# Homo sapiens ADCK1 (AarF domain-containing protein kinase 1) [Q86TW2]

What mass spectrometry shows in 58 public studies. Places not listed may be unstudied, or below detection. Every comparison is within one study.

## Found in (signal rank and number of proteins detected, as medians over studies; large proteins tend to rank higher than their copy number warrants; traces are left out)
- colorectal tumor; no. 2000 of 4000 (1 study)
- OVCAR-3 cells; no. 3100 of 7300 (1 study)
- NCI-H2030 cells; no. 3100 of 6200 (1 study)
- peripheral blood leukemia cells; no. 3000 of 5800 (1 study)
- OV231 cells; no. 3400 of 7200 (1 study)
- heart left ventricle; no. 3300 of 6800 (2 studies, 2600 to 4100)
- left ventricle; no. 3100 of 5800 (2 studies, 2100 to 4000)
- SW1463 cells; no. 3900 of 8600 (1 study)
- retinal pigment epithelium; no. 3700 of 7100 (1 study)
- CD4+ T cells; no. 4000 of 7700 (2 studies, 3900 to 4100)
- kidney; no. 3700 of 6400 (1 study)
- KYSE-270 cells; no. 4300 of 8300 (1 study)
- LNCaP cells; no. 3900 of 6300 (1 study)
- PEO1 cells; no. 3900 of 6300 (1 study)
- kidney tubulointerstitium; no. 4100 of 6800 (1 study)
- SK-MEL-2 cells; no. 4100 of 6600 (1 study)
- induced hepatocytes; no. 3900 of 5900 (1 study)
- prostate cancer organoids; no. 4300 of 7100 (1 study)
- blastocyst; no. 4000 of 5800 (1 study)
- adrenal gland; no. 4200 of 6300 (1 study)
- GSC456 glioblastoma stem cells; no. 4400 of 7000 (1 study)
- MCF-7 cells; no. 4600 of 7400 (7 studies, 2400 to 5400)
- prefrontal cortex; no. 4900 of 8500 (1 study)
- myocardium; no. 4200 of 6000 (1 study)
- iPSC-derived macrophages; no. 5100 of 9100 (1 study)
- A549 cells (Homo sapiens with Influenza A virus); no. 5100 of 8800 (2 studies, 4700 to 5500)
- cerebral organoids; no. 5000 of 7800 (1 study)
- LS1034 cells; no. 5100 of 7900 (1 study)
- TT cells; no. 5200 of 8100 (1 study)
- iPSC-derived cardiomyocytes; no. 6600 of 11000 (1 study)
- D283 Med cells; no. 6300 of 9600 (1 study)
- NCI-H660 cells; no. 6400 of 9500 (1 study)

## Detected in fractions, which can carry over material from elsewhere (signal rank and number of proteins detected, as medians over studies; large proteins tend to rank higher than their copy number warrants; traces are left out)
- retinal pigment epithelium, mitochondria-enriched fraction; no. 940 of 4100 (1 study)

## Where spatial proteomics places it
- mitochondrion; NCI-H1568 cells, NCI-H1975 cells, NCI-H2009 cells, NCI-H727 cells, HEK293 cells, iNeurons
- mitochondrial membrane; HCC827 cells, MCF7 cells, NCI-H322 cells, U251 cells

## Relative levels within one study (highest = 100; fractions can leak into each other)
- T47D cells 100, HCC1419 cells 90, MCF7 cells 69, MDA-MB-157 cells 50, down to HCC38 cells 33
- KARPAS-45 cells 100, NALM-16 cells 91, MOLT-13 cells 88, TANOUE cells 87, down to RCH-ACV cells 36
- KYSE-270 cells 100, TT cells 58, SU.86.86 cells 32
- MCF7 cells 100, LNCaP cells 43, GAMG cells 11, HepG2 cells 11, down to K562 cells 5

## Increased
- cortical organoids (IDMA medium) vs undifferentiated iPSCs, in 10-week cortical organoids differentiated from human induced pluripotent stem cells vs human induced pluripotent stem cells (UCLiOO017-A-1 line): quantified only in IDMA organoid (n=3)
- cortical organoids (BrainPhys medium) vs undifferentiated iPSCs, in 10-week cortical organoids differentiated from human induced pluripotent stem cells vs human induced pluripotent stem cells (UCLiOO017-A-1 line): quantified only in BrainPhys organoid (n=3)
- orthochromatic stage vs polychromatophilic stage, in FACS-sorted erythroid cells from in vitro differentiation of human CD34+ hematopoietic stem and progenitor cells: 1.8× (n=4)
- induced hepatocytes vs iPSCs, both control, in induced hepatocytes differentiated from human iPSCs in culture vs human induced pluripotent stem cells: 2× (n=5)
- day 2 vs day 0 of neuronal differentiation, in H9 human embryonic stem cells differentiating into induced neurons by NGN2 induction: 1.6× (n=2)
- day 4 vs day 0 of neuronal differentiation, in H9 human embryonic stem cells differentiating into induced neurons by NGN2 induction: 1.8× (n=2)
- day 6 vs day 0 of neuronal differentiation, in H9 human embryonic stem cells differentiating into induced neurons by NGN2 induction: 2.2× (n=2)
- day 8 vs day 0 of neuronal differentiation, in H9 human embryonic stem cells differentiating into induced neurons by NGN2 induction: 2.8× (n=2); this study has 2 more such comparisons
- day 7 of neuronal induction vs undifferentiated iPSCs, in human iPSC-derived cells carrying doxycycline-inducible NGN2, cultured feeder-free: 2× (n=3)
- day 14 of neuronal induction vs undifferentiated iPSCs, in human iPSC-derived cells carrying doxycycline-inducible NGN2, cultured feeder-free: 2.1× (n=3)
- day 60 vs day 5 of maturation, cTnC D65A mutant, in human iPSC-derived cardiomyocytes: 7.4× (n=3)
- STARD7 shRNA knockdown vs control shRNA, in human MCF7 breast cancer cells: 1.6× (n=3)
- day 59 duct-like organoids vs day 13 pancreatic progenitors, in pancreatic cells differentiated in vitro from human embryonic stem cell line HUES8: 1.4× (n=3)
- differentiation for 10 days vs undifferentiated, wild type, in human SH-SY5Y neuroblastoma cells: 4× (n=3)
- 2% DMSO vs N2B27 medium without DMSO, in human naive pluripotent stem cells differentiated in 2D culture toward trophectoderm: 1.8×

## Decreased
- embryoid body differentiation vs undifferentiated stem cells, in embryoid bodies differentiated from human HS980 embryonic stem cells vs human HS980 embryonic stem cells: 1.8× (n=3)
- day 4 of differentiation vs day 0 iPSCs, in human Ff-I01 iPSCs differentiated into hepatocyte-like cells in 2D culture: 1.8× (n=2)
- JNJ-64619178 plus indisulam (96 h) vs DMSO, in human PSN1 pancreatic cancer cells: 1.5× (n=8)
- 12 h after enzymatic dissociation vs undissociated monolayer, in human induced pluripotent stem cell-derived retinal pigment epithelium monolayers: 1.4× (n=3)
- 10 µM TBBPA vs DMSO (8 days), in in vitro differentiated human SGBS adipocytes: 1.5× (n=4)

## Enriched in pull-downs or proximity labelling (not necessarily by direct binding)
- E273T envelope pull-down vs control pull-down, in anti-FLAG pull-downs from human HaCaT keratinocytes expressing FLAG-tagged dengue virus envelope protein: quantified only in HaCaT E273T (n=3)
- TOMM22-FLAG pull-down vs empty vector pull-down, both after tBu-PhoX crosslinking, in anti-FLAG pull-downs from mitochondria of human HEK293T cells: quantified only in TOMM22-FLAG crosslinked (n=5)

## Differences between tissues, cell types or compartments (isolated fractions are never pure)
- membrane/organelle fraction vs cytosol, resting cells, in Homo sapiens CD4+ T cells: 3.4× higher (n=3)